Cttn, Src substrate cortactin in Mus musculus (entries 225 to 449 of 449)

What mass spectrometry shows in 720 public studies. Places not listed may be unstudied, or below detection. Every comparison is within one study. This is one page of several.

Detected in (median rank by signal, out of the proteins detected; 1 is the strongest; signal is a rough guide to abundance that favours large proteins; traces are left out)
middle cerebral artery | rank 600 of 1100 (1 study)
reticulocytes | rank 840 of 2000 (1 study)
suprachiasmatic nucleus | rank 730 of 1500 (1 study)
cortical cultures (Mus musculus with Human alphaherpesvirus 1) | rank 1200 of 4100 (1 study)
1-cell embryo | rank 960 of 2500 (1 study)
MIN6 cells | rank 1400 of 5600 (2 studies, 670 to 2200)
colon tuft cells | rank 550 of 830 (1 study)
tail tendon | rank 950 of 2300 (1 study)
calvaria | rank 1300 of 4600 (1 study)
caudate putamen | rank 760 of 1500 (1 study)
left ventricle | rank 1400 of 4800 (5 studies, 920 to 1900)
trachea | rank 730 of 1300 (1 study)
bone marrow | rank 1800 of 7600 (2 studies, 1200 to 2500)
thymus | rank 1900 of 7900 (2 studies, 1700 to 2000)
MPC3 cells | rank 1100 of 2500 (1 study)
pancreatic beta cells | rank 1100 of 2700 (2 studies, 140 to 2100)
femur | rank 1700 of 6200 (1 study)
pancreas | rank 1800 of 7000 (3 studies, 380 to 1900)
prostate | rank 1200 of 3100 (2 studies, 1200 to 1300)
Pfa1 embryonic fibroblasts | rank 970 of 1900 (1 study)
hippocampal slice culture | rank 940 of 1800 (1 study)
blood basophils | rank 1400 of 3700 (1 study)
gastrocnemius muscle | rank 1300 of 3400 (4 studies, 1200 to 1800)
preMegE bone marrow progenitors | rank 1500 of 4200 (1 study)
cultured microglia | rank 1900 of 7000 (1 study)
quadriceps muscle | rank 1500 of 4200 (2 studies, 1400 to 1600)
superior mesenteric artery | rank 1200 of 2400 (1 study)
medial forebrain bundle | rank 930 of 1500 (1 study)
cortical GFP-negative cells | rank 1500 of 3900 (2 studies, 1200 to 1900)
forearm bone | rank 2000 of 6400 (1 study)
oocytes and preimplantation embryos | rank 1300 of 2600 (1 study)
heart infarct border zone | rank 1400 of 2900 (1 study)
late 2-cell embryo | rank 1900 of 5200 (2 studies, 900 to 2900)
2-cell embryo | rank 1300 of 2200 (1 study)
brown adipose tissue | rank 1800 of 4700 (7 studies, 830 to 2100)
saliva | rank 1400 of 2700 (1 study)
flexor digitorum brevis muscle | rank 1100 of 1700 (1 study)
cerebral microvessels | rank 1300 of 2300 (1 study)
right ventricle | rank 1900 of 4900 (3 studies, 970 to 2000)
splenic red pulp macrophages | rank 2200 of 6400 (1 study)
cerebrospinal fluid | rank 1500 of 2800 (1 study)
tibialis anterior muscle | rank 1500 of 3000 (1 study)
late 1-cell embryo | rank 2100 of 5200 (2 studies, 940 to 3200)
preCFU-E bone marrow progenitors | rank 2000 of 4400 (1 study)
fetal liver HSPCs | rank 1800 of 3800 (1 study)
blood plasma | rank 1500 of 2400 (1 study)
lineage-negative bone marrow cells | rank 2000 of 4000 (1 study)
pelvis | rank 2500 of 6100 (1 study)
liver-recruited macrophages | rank 2500 of 4600 (1 study)
peritoneal macrophages | rank 3400 of 6800 (1 study)
microglia | rank 3300 of 6000 (6 studies, 1500 to 4200)
hippocampal graft (Homo sapiens with Mus musculus) | rank 3800 of 7600 (1 study)
blood progenitor cells | rank 4100 of 8300 (1 study)
bone marrow-derived macrophages | rank 4300 of 7800 (3 studies, 3000 to 5400)
bone marrow inflammatory monocytes | rank 4300 of 6700 (1 study)
mammary xenograft tumor (Homo sapiens with Mus musculus) | rank 4800 of 8300 (1 study)
lymph node T cells | rank 4500 of 7000 (1 study)

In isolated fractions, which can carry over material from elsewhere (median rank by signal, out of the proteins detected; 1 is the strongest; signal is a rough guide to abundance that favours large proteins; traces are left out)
C2C12 cells, nucleus | rank 140 of 5800 (1 study)
cerebral cortex, synaptic fraction | rank 130 of 1700 (1 study)
small intestinal epithelial cells, membranes | rank 300 of 6400 (1 study)
liver, post-nuclear supernatant | rank 240 of 3800 (1 study)
iKras PDAC cells, OOPS organic phase | rank 210 of 2600 (1 study)
cortical neurons, membranes | rank 190 of 1900 (1 study)
brain, synaptoneurosomes | rank 280 of 4300 (1 study)
mesothelial cells, cytosol | rank 290 of 4200 (1 study)
cerebellum, synaptic membranes | rank 250 of 3000 (1 study)
kidney, nuclear extract | rank 380 of 7200 (1 study)
lung, nuclear extract | rank 400 of 7400 (1 study)
MIN6 cells, culture medium | rank 160 of 1100 (1 study)
small intestinal epithelial cells, cytosol | rank 350 of 4900 (1 study)
astrocytes, culture medium | rank 300 of 3400 (1 study)
hippocampus, cytosol | rank 490 of 7800 (1 study)
hippocampus, P2 membrane fraction | rank 300 of 2900 (1 study)
9091 pancreatic cancer cells, culture medium | rank 300 of 2700 (1 study)
cerebral cortex, synaptoneurosomes | rank 430 of 5500 (2 studies, 420 to 430)
embryonic stem cells, nucleus | rank 510 of 6700 (1 study)
iKras PDAC cells, RNA-bound proteins (OOPS interface) | rank 300 of 2200 (1 study)
striatum synaptosomes, synaptosomes | rank 330 of 2500 (1 study)
prostate dorsolateral lobe, extracellular matrix | rank 220 of 1200 (1 study)
brain endothelial cells, culture medium | rank 290 of 2000 (1 study)
hippocampus, synaptosomes | rank 460 of 4900 (4 studies, 280 to 740)
brain, synaptosomes | rank 280 of 1800 (1 study)
cortical neuron neurites, neurites | rank 450 of 4500 (1 study)
dental epithelium, nucleus | rank 300 of 2000 (1 study)
hepatic stellate cells, membranes | rank 430 of 3900 (1 study)
MC38 cells, culture medium | rank 290 of 1800 (1 study)
gonadal white adipocytes, culture medium | rank 600 of 6900 (1 study)
8661 pancreatic cancer cells, culture medium | rank 370 of 2600 (1 study)
brown adipose tissue, mitochondria | rank 490 of 4300 (1 study)
striatum, synaptosomes | rank 670 of 7800 (1 study)
E0771 LM2 cells, plasma membrane | rank 440 of 3300 (1 study)
cerebral cortex, synaptosomes | rank 630 of 6400 (2 studies, 390 to 860)
brain microvessels, microvascular fragments | rank 760 of 9100 (1 study)
hepatic stellate cells, cytosol | rank 440 of 3100 (1 study)
cancer-associated fibroblasts, culture medium | rank 460 of 3400 (1 study)
hippocampus, FACS-sorted mossy fiber synaptosomes | rank 400 of 2400 (1 study)
liver, nuclear extract | rank 650 of 6500 (1 study)
cerebral cortex, cytosol | rank 760 of 8200 (1 study)
heart left ventricle, soluble fraction | rank 530 of 3800 (1 study)
synaptosomes | rank 470 of 3000 (1 study)
stem cells, chromatin | rank 570 of 4300 (1 study)
cortical neuron soma, soma | rank 660 of 5800 (1 study)
mesothelial cells, membranes | rank 680 of 6000 (1 study)
hippocampus, soluble fraction | rank 340 of 1500 (1 study)
liver, extracellular matrix | rank 490 of 2800 (1 study)
brain, mitochondria | rank 510 of 3100 (1 study)
C2C12 cells, cytoplasm | rank 780 of 6900 (1 study)
GT1-7 cells, mitochondria | rank 550 of 3400 (1 study)
GT1-7 cells, light organelle pellet | rank 630 of 3500 (1 study)
inferior colliculus, synaptosome-enriched P2 fraction | rank 740 of 4700 (1 study)
spinal cord, insoluble fraction | rank 670 of 3800 (1 study)
lung, soluble fraction | rank 490 of 1900 (1 study)
brain, synaptic vesicles | rank 660 of 3100 (1 study)
heart, decellularized extracellular matrix | rank 650 of 2600 (1 study)
hippocampus, synaptic membranes | rank 680 of 2900 (1 study)
primary hepatocytes, culture medium | rank 690 of 2900 (1 study)
lung, insoluble fraction | rank 580 of 2000 (1 study)
cortical cultures, culture medium (Mus musculus with Human alphaherpesvirus 1) | rank 700 of 2600 (1 study)
epiblast stem cells, chromatin | rank 880 of 4000 (1 study)
heart, membranes | rank 1100 of 4900 (1 study)
pancreatic cancer cells, culture medium | rank 840 of 2800 (1 study)
frontal cortex, synaptosomes | rank 870 of 3000 (1 study)
brain, membranes | rank 1000 of 4000 (2 studies, 890 to 1200)
embryonic stem cells, cytosol | rank 990 of 3300 (1 study)
liver, cytoplasm | rank 1400 of 6600 (1 study)
primary myoblasts, cytoplasm | rank 1100 of 3800 (1 study)
bone marrow, cytoplasm | rank 2400 of 8000 (1 study)

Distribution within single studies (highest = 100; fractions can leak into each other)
blastocyst 100, morula 14, germinal vesicle oocytes 4
telencephalon 100, lung 78, kidney 74, liver 55, down to skeletal muscle 26
brain 100, kidney 82, liver 57
cultured microglia 100, microglia 16
brain 100, kidney 73, liver 54
kidney 100, liver 93, brain 88, large intestine 65, down to bone marrow 15
dorsal spinal cord 100, paw skin 76, sciatic nerve 46, dorsal root ganglion 33
fractions of neural stem cells: cytosol 100, whole 74, nucleus 35
fractions of 4T1 cells: blebbisomes 100, motile vesicles 54, large extracellular vesicles 53, small extracellular vesicles 35, down to 2800 g pellet 27

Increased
aorta of Ldlr-deficient mice | high-fat diet vs regular chow diet, 3 months | 1.6x (n=4)
blastocysts from C57BL/6J female x PWK/PhJ male mice, cultured in vitro from 8-cell embryos vs full-grown oocytes of C57BL/6J female mice | blastocyst vs full-grown oocyte | 2.7x (n=2)
single pre-implantation mouse embryos | mTOR inhibitor (5 days) vs normal E4.5 | 1.6x (n=4)
C2C12 mouse myotubes | sorafenib vs DMSO | 1.5x (n=3)
EpCAM+ colonic epithelial cells sorted from distal colon of C57BL/6 mice | C. rodentium-attached vs non-attached cells, wild-type infection at 6 dpi | 1.7x (n=3)
EpCAM+ colonic epithelial cells sorted from distal colon of C57BL/6 mice | C. rodentium-attached vs non-attached cells, CRM12 infection at 6 dpi | 1.3x (n=3)
hearts of 26-day-old Bud23 fl/fl mice | Bud23 knockout (Mck-Cre) vs Cre-negative littermate control | 2.3x (n=3)
heart tissue of mice | heterozygous Chchd10 mutant knock-in vs wild type | 1.5x (n=4)
hearts of mice | AAV wild-type Rbm20 vs PBS, in wild-type mice | 1.3x (n=4)
inguinal white adipose tissue of adult male C57BL/6J mice | high-fat diet-induced obesity vs chow-fed control | 1.9x (n=5)
intestinal epithelial cells isolated from the colon of mice | wild-type Citrobacter rodentium infection vs uninfected | 1.4x (n=2)
kidney of adult mice | unilateral ureteral obstruction vs sham operation | 2.9x (n=5)
leukemia stem cell-enriched GFP+Kit+ bone marrow cells from mice transplanted with LSK cells transduced with an oncogene | AML1-ETO-driven vs MLL-AF9-driven leukemia | 8.1x (n=4)
livers of adult female mice after 24 h fasting | hepatocyte Tsc1 knockout with RagA GTP vs wild type | 1.7x (n=4)
cytoplasmic fraction of livers from 3-month-old C57BL/6 mice | hepatocyte-specific Atg7 knockout vs control | 1.7x
cultured primary mouse mast cells | IL-4 vs untreated | 1.6x (n=4)
cultured primary mouse mast cells | IgE and IL-4 vs untreated | 1.8x (n=4)
cultured primary mouse mast cells | IgE and IL-33 vs untreated | 1.6x (n=4)
cultured primary mouse mast cells | IL-4 and IL-33 vs untreated | 1.8x (n=4)
cultured primary mouse mast cells | IgE, IL-4 and IL-33 vs untreated | 1.7x (n=4)
oocyte-like cells (mini-oocytes) induced in culture from mouse embryonic stem cells vs fully grown oocytes collected from ovaries of mice | 4F mini-oocytes (day 21) vs in vivo fully grown oocytes | 1.7x (n=3)
primary myoblasts isolated from mouse gastrocnemius muscle and expanded in culture | ERK inhibitor (24 h) vs DMSO | 1.8x (n=3)
sorted blood reticulocytes of mice | Ube2h conditional knockout (Vav1-Cre) vs wild type | 1.4x (n=3)
retinas of young adult C57BL/6J mice raised in the dark until P28 then in cyclic light | rd10 retinal degeneration vs wild type | 1.6x (n=6)
right ventricle of mice | Pkp2 conditional knockout vs control | 1.7x (n=5)
right ventricle of adult mice | chronic hypoxia vs standard chow diet (normoxia) | 1.8x (n=4)
tibialis anterior skeletal muscle of adult mice | p300/CBP double knockout (day 5) vs wild type | 1.4x (n=3)
superior mesenteric artery of 14-week-old mice | smooth muscle-specific LRP1 knockout vs wild type | 2.6x (n=4)

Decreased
conditioned medium of lethally irradiated mouse 3T3-J2 fibroblast feeder cells | low-quality vs standard-quality feeder layer, medium at 6 h | 2.6x (n=3)
FACS-sorted blood progenitor cells from mice | GATA-2 -77 enhancer mutant vs wild type | 1.7x (n=3)
primary cortical neurons cultured from E16.5 C57BL/6 mouse embryos | NMDA-induced chemical LTD vs untreated | 1.3x (n=4)
cultured dorsal root ganglion explants of adult wild-type mice | oxaliplatin (50 uM, 48 h) vs vehicle | 1.6x (n=4)
mouse embryonic fibroblasts and early iPSC colonies during reprogramming with Yamanaka factors | CYLD-deficient vs wild-type, day 4 of reprogramming | 2.3x (n=3)
mouse embryonic fibroblasts and early iPSC colonies during reprogramming with Yamanaka factors | day 3 vs day 0 of reprogramming, CYLD-deficient | 1.7x (n=3)
epididymal visceral white adipose tissue of mice | 8 weeks high-fat diet vs 8 weeks regular chow | 1.7x (n=5)
epididymal visceral white adipose tissue of mice | 4 weeks high-fat diet then 4 weeks chow vs 8 weeks regular chow | 2x (n=5)
cranial motor neurons induced from mouse embryonic stem cells | cyclopiazonic acid (36 h) vs untreated | 1.5x (n=2)
kidney of C57BL/6J mice | 4 weeks vs 1 week of age | 1.6x (n=10)
Lin-negative leukemia stem cells sorted from spleens of leukemic mice | Slc6a6 (TauT) knockout vs wild type | 2.3x (n=5)
mitochondria isolated from liver of adult C3H/HeJ mice | DEN-induced tumor vs saline-treated liver | 2.5x (n=8)
mitochondria isolated from liver of adult C3H/HeJ mice | DEN-induced tumor vs nontumor tissue of DEN-treated mice | 2.2x (n=9)
mouse MH22a hepatoma cells | tirapazamine-resistant subline (kept in 5 µM tirapazamine) vs parental line | 1.4x (n=3)
primary hepatocytes isolated from liver of adult male C57BL/6NTac mice and 2D-cultured vs liver of adult male C57BL/6NTac mice | 24 h 2D culture of primary hepatocytes vs whole liver | 2.1x (n=8)
YFP-high sorted Purkinje neurons of mice | Mfn2 knockout vs control, at 8 weeks | 1.9x (n=3)
synaptic membrane fraction from striatum of mice | glutamatergic neuron-specific Fbxo7 knockout vs wild type | 1.6x (n=3)
tears of adult male mice | corneal abrasion (18 h) vs basal, in Pax6+/- mutant mice | 1.5x (n=5)

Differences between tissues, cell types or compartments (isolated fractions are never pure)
extracellular vesicles from mouse 4T1 breast cancer cells | MoVes vs small EVs | 1.7x higher (n=3)
Mus musculus synaptic membranes | cerebellum vs hippocampus, males | 2.2x higher (n=4)
Mus musculus | GFP-positive interneurons vs GFP-negative cells, both from sham mice | 1.6x higher (n=6)
Mus musculus | distal vs proximal colon epithelium | 2.3x lower (n=4)
Mus musculus | dorsal spinal cord vs dorsal root ganglia | 3.1x higher (n=6)
Mus musculus | kidney vs brain | 1.4x lower (n=2)
Mus musculus nuclear extract | kidney vs liver, ZT4 | 1.7x higher (n=3)
Mus musculus | liver vs brain | 1.8x lower (n=2)
Mus musculus | liver vs brain | 1.9x lower (n=2)
Mus musculus | lung vs kidney | quantified only in lung (n=3)
Mus musculus | mesangial cells vs endothelial cells | 1.5x higher (n=5)
mouse neural stem cells | nucleus vs whole cell input | 1.9x lower (n=4)
mouse neural stem cells | nucleus vs cytosol | 2.5x lower (n=4)
Mus musculus | preCFU-E vs preMegE, both wild type | 1.7x lower (n=3)
Mus musculus | outer nuclear layer vs photoreceptor segments, in control mice | 2.6x higher (n=6)
Mus musculus | epithelial cell-enriched fraction vs whole jejunum tissue | 1.6x higher (n=9)
Mus musculus | telencephalon vs cerebellum | 1.9x higher (n=4)

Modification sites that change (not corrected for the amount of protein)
S11 phosphorylation (Q60598): brain (anterior left hemisphere) of mice | P301S (PS19) tauopathy model vs wild type | 1.7x higher (n=4)
S11 phosphorylation (Q60598): mouse NIH3T3 cell clones stably expressing human Erk1 | day 3 vs day 1 after plating, wild-type Erk1 | 2.8x higher (n=3)
S11 phosphorylation (Q60598): mouse NMuMG mammary epithelial cells stably expressing the indicated construct | Fgfr2 lacking exon 18 overexpression vs GFP | quantified only in Fgfr2-dE18 (n=4)
S113 phosphorylation (Q60598): 3T3-L1 adipocytes differentiated in culture from fibroblasts | BCNU and auranofin (2 h) vs untreated, both without insulin | 3.1x higher (n=4)
S113 phosphorylation (Q60598): left ventricle tissue of adult mice | enalapril and metoprolol vs saline, in sham-operated mice | 2.4x lower (n=6)
S113 phosphorylation (Q60598): cultured hippocampal neurons from mouse embryos (DIV21) | high KCl (56 mM, 5 min) vs low KCl (5.6 mM, 5 min) | 1.9x higher (n=4)
S405 phosphorylation (Q60598): mouse 3T3-L1 adipocytes differentiated in culture | TNF vs untreated, both insulin-stimulated | 1.7x higher (n=4)
S405 phosphorylation (Q60598): mouse 3T3-L1 adipocytes differentiated in culture | antimycin A vs untreated, both insulin-stimulated | 1.8x higher (n=4)
S405 phosphorylation (Q60598): mouse embryonic stem cells (E14TG2a) differentiated towards epiblast-like cells | 24 h of epiblast-like cell induction vs untreated | 5.2x lower (n=4)
S405 phosphorylation (Q60598): quiescent primary lung fibroblasts from mice, grown to confluence in culture | 32 °C vs 37 °C, both in 350 mOsm/l medium | 1.4x higher (n=2)
S407 phosphorylation (Q60598): quiescent primary lung fibroblasts from mice, grown to confluence in culture | 32 °C vs 37 °C, both in 350 mOsm/l medium | 1.3x higher (n=2)
S417 phosphorylation (Q60598): quiescent primary lung fibroblasts from mice, grown to confluence in culture | 32 °C vs 37 °C, both in 350 mOsm/l medium | 1.3x higher (n=2)
S418 phosphorylation (Q60598): quiescent primary lung fibroblasts from mice, grown to confluence in culture | 32 °C vs 37 °C, both in 350 mOsm/l medium | 1.5x higher (n=2)
T401 phosphorylation (Q60598): cultured hippocampal neurons from mouse embryos (DIV21) | high KCl (56 mM, 5 min) vs low KCl (5.6 mM, 5 min) | 1.8x higher (n=4)
T401 phosphorylation (Q60598): quiescent primary lung fibroblasts from mice, grown to confluence in culture | 32 °C vs 37 °C, both in 350 mOsm/l medium | 1.4x higher (n=2)
Y104 phosphotyrosine (Q60598): mouse NMuMG mammary epithelial cells stably expressing the indicated construct | Fgfr2 lacking exon 18 vs full-length Fgfr2 | 1.8x higher (n=3)
Y154 phosphotyrosine (Q60598): mouse NMuMG mammary epithelial cells stably expressing the indicated construct | Fgfr2 lacking exon 18 vs full-length Fgfr2 | 3.5x higher (n=3)
Y178 phosphotyrosine (Q60598): mouse NMuMG mammary epithelial cells stably expressing the indicated construct | Fgfr2 lacking exon 18 vs full-length Fgfr2 | 2.2x higher (n=3)
Y228 phosphorylation (Q60598): mouse NMuMG mammary epithelial cells stably expressing the indicated construct | full-length Fgfr2 overexpression vs GFP | quantified only in Fgfr2-FL (n=4)
Y228 phosphorylation (Q60598): mouse NMuMG mammary epithelial cells stably expressing the indicated construct | Fgfr2 lacking exon 18 overexpression vs GFP | quantified only in Fgfr2-dE18 (n=4)
Y228 phosphorylation (Q60598): mouse NMuMG mammary epithelial cells stably expressing the indicated construct | Fgfr2 lacking exon 18 vs full-length Fgfr2 | 2.1x higher (n=4)
Y228 phosphorylation (Q60598): mouse NMuMG mammary epithelial cells stably expressing the indicated construct | Fgfr2 lacking exon 18 fused to Bicc1 vs full-length Fgfr2 fused to Bicc1 | 1.8x higher (n=3)
Y265 phosphorylation (Q60598): mouse NMuMG mammary epithelial cells stably expressing the indicated construct | Fgfr2 lacking exon 18 overexpression vs GFP | quantified only in Fgfr2-dE18 (n=4)
Y265 phosphotyrosine (Q60598): mouse NMuMG mammary epithelial cells stably expressing the indicated construct | Fgfr2 lacking exon 18 vs full-length Fgfr2 | 4.9x higher (n=3)
Y421 phosphotyrosine (Q60598): mouse NMuMG mammary epithelial cells stably expressing the indicated construct | Fgfr2 lacking exon 18 vs full-length Fgfr2 | 3.1x lower (n=3)
Y541 phosphotyrosine (Q60598): mouse NMuMG mammary epithelial cells stably expressing the indicated construct | Fgfr2 lacking exon 18 vs full-length Fgfr2 | 2.1x higher (n=3)